**Sus scrofa PPP3CA Serine/threonine-protein phosphatase**

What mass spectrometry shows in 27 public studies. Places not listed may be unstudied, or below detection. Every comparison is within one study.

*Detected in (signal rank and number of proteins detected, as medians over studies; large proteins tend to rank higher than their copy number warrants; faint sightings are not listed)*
caudate nucleus  no. 160 of 5100 (1 study)
cerebral cortex  no. 180 of 4600 (1 study)
fermented sausage (Sus scrofa with Lactococcus lactis)  no. 330 of 1900 (1 study)
longissimus dorsi muscle  no. 610 of 5100 (1 study)
pancreas  no. 790 of 6500 (2 studies, 510 to 1100)
skeletal muscle  no. 470 of 1900 (2 studies, 440 to 500)
pancreatic ductal organoids  no. 1200 of 8300 (1 study)
lung  no. 1100 of 4600 (1 study)
lung  no. 1200 of 4200 (2 studies, 1100 to 1200)
skeletal muscle  no. 540 of 780 (1 study)
breast  no. 1000 of 2200 (1 study)
liver  no. 1400 of 3700 (2 studies, 1200 to 1500)
kidney  no. 1300 of 3300 (1 study)
sperm  no. 980 of 1800 (1 study)
lung lower lobe  no. 1300 of 3200 (1 study)
airway leukocytes  no. 1200 of 2400 (1 study)
endometrium  no. 1800 of 5100 (1 study)
ileum  no. 1500 of 3300 (1 study)
lung upper lobe  no. 1400 of 2900 (1 study)
heart  no. 1300 of 2400 (1 study)
sperm  no. 1100 of 1700 (1 study)
duodenum  no. 1600 of 3500 (1 study)
left atrium  no. 2000 of 5200 (1 study)
peripheral blood mononuclear cells  no. 1500 of 2800 (1 study)
right atrium  no. 2100 of 5200 (1 study)
IPEC-J2 cells  no. 1400 of 2000 (1 study)
anterior pituitary cells  no. 2500 of 6400 (1 study)
stomach fundus  no. 1500 of 2400 (1 study)
jejunum  no. 1900 of 3500 (1 study)
distal colon  no. 2100 of 3200 (1 study)
proximal colon  no. 2200 of 3500 (1 study)
right ventricle  no. 3200 of 5000 (1 study)

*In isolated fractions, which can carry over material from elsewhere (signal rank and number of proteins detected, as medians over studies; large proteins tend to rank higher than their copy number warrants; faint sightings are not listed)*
gastric parietal cells, stimulation-associated vesicles  no. 510 of 2400 (1 study)
gastric parietal cells, tubulovesicles  no. 600 of 2400 (1 study)

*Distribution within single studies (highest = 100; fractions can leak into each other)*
left atrium 100, right atrium 90, right ventricle 28, left ventricle 24

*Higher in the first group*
6 months vs 0 months old, large-body Lijiang pigs — longissimus dorsi muscle of large-body Lijiang pigs — 2.5x (n=3)
6 months vs 0 months old, small-body Lijiang pigs — longissimus dorsi muscle of small-body Lijiang pigs — 1.6x (n=3)

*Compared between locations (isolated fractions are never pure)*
left atrium vs left ventricle — heart tissue biopsies of pigs — 4.2x higher (n=3)
right atrium vs right ventricle — heart tissue biopsies of pigs — 3.2x higher (n=3)